Proteome of the Saccharomyces cerevisiae eIF5A mutant tif51A-3 compared with wild type at permissive 25°C

eIF5A (encoded by HYP2/TIF51A) is an essential translation elongation factor that helps ribosomes through polyproline and related motifs, and it is needed for normal mitochondrial function. The temperature-sensitive allele tif51A-3 carries two substitutions (C39Y, G118D) and loses function at high temperature. Here the mutant and wild-type BY4741 were both grown at the permissive 25°C in rich glucose medium, showing how the allele alters the proteome before any heat inactivation.

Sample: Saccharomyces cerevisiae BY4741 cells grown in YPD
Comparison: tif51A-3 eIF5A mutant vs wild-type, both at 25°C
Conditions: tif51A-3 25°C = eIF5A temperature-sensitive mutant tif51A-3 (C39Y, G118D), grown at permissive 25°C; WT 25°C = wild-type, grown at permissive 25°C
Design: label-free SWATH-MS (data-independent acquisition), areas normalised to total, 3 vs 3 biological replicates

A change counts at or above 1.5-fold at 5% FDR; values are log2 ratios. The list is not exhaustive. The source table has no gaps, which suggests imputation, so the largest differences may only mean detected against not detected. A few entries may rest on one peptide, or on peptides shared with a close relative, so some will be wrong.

Of 1362 proteins tested, 44 were higher and 45 lower in “tif51A-3 25°C” than in “WT 25°C”.

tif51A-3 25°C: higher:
symbol,protein_id,log2_ratio,consistent_replicates
SCW10,Q04951,+3.2,3/3
YLR179C,Q06252,+2.0,3/3
ZEO1,Q08245,+1.7,3/3
TY1B-MR1,Q04214,+1.7,3/3
CPR1,P14832,+1.6,3/3
UBC4,P15731,+1.5,3/3
TAH1,P25638,+1.5,3/3
GUK1,P15454,+1.5,3/3
RPL33B,P41056,+1.4,3/3
SOD1,P00445,+1.3,3/3
SOL3,P38858,+1.2,3/3
CIR2,Q08822,+1.2,3/3
FPR2,P32472,+1.2,3/3
URA6,P15700,+1.2,3/3
NSR1,P27476,+1.1,3/3
MBF1,O14467,+1.1,3/3
SMT3,Q12306,+1.1,3/3
TYR1,P20049,+1.1,3/3
TRX2,P22803,+1.0,3/3
RPN13,O13563,+1.0,3/3
FPR1,P20081,+1.0,3/3
CPR3,P25719,+1.0,3/3
ADK1,P07170,+1.0,3/3
CCP1,P00431,+0.9,3/3
LSO2,Q3E772,+0.9,3/3
POL5,P39985,+0.9,3/3
MNN5,P46982,+0.9,3/3
MTC1,P47018,+0.8,3/3
RPO26,P20435,+0.8,3/3
MXR1,P40029,+0.8,3/3
EIS1,Q05050,+0.8,3/3
RPL29,P05747,+0.8,3/3
YOR131C,Q12486,+0.8,3/3
NTF2,P33331,+0.7,3/3
KRE6,P32486,+0.7,3/3
FTR1,P40088,+0.7,3/3
RPS0B,P46654,+0.7,3/3
MIR1,P23641,+0.7,3/3
STM1,P39015,+0.7,3/3
HEM1,P09950,+0.6,3/3
SPF1,P39986,+0.6,3/3
LOC1,P43586,+0.6,3/3
AAH1,P53909,+0.6,3/3
RPB8,P20436,+0.6,3/3

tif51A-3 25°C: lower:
gene,accession,log2_ratio,consistent_replicates
GRX1,P25373,-4.4,3/3
SCJ1,P25303,-2.1,3/3
HSP30,P25619,-1.9,3/3
SOL1,P50278,-1.8,3/3
YGL242C,P53066,-1.7,3/3
TDH1,P00360,-1.7,3/3
ENO1,P00924,-1.6,3/3
GPH1,P06738,-1.4,3/3
TDH2,P00358,-1.4,3/3
HYP2,P23301,-1.4,3/3
ERG1,P32476,-1.3,3/3
ADE17,P38009,-1.3,3/3
RIB4,P50861,-1.3,3/3
PDR5,P33302,-1.3,3/3
GPD1,Q6J5J3,-1.2,3/3
LYS1,P38998,-1.1,3/3
ENT2,Q05785,-1.1,3/3
YJR096W,P47137,-1.0,3/3
CAR2,P07991,-1.0,3/3
HXK2,P04807,-1.0,3/3
GLN1,P32288,-0.9,3/3
YMR027W,Q04371,-0.9,3/3
CAR1,P00812,-0.9,3/3
ADE12,P80210,-0.8,3/3
CYS3,P31373,-0.8,3/3
TPS2,P31688,-0.8,3/3
YHI9,P38765,-0.8,3/3
MCA1,Q08601,-0.8,3/3
YBP1,P38315,-0.8,3/3
NIT3,P49954,-0.8,3/3
GLK1,P17709,-0.7,3/3
RPS9A,O13516,-0.7,3/3
YPL225W,Q08971,-0.7,3/3
RPL8A,P17076,-0.7,3/3
HRI1,Q05905,-0.7,3/3
PGI1,P12709,-0.7,3/3
PDR16,P53860,-0.6,3/3
TPS1,Q00764,-0.6,3/3
IDH1,P28834,-0.6,3/3
OYE2,Q03558,-0.6,3/3
YDC1,Q02896,-0.6,3/3
ERG20,P08524,-0.6,3/3
PGM2,P37012,-0.6,3/3
BMH2,P34730,-0.6,3/3
GPM1,P00950,-0.6,3/3

eIF5A itself is lower in the mutant even at 25°C, consistent with a partially defective or less stable protein. A Ty1 retrotransposon Gag-Pol polyprotein is raised, and glutaredoxin GRX1 is sharply reduced. Because a single mutant strain is compared with its parent, some differences may reflect the strain rather than eIF5A function.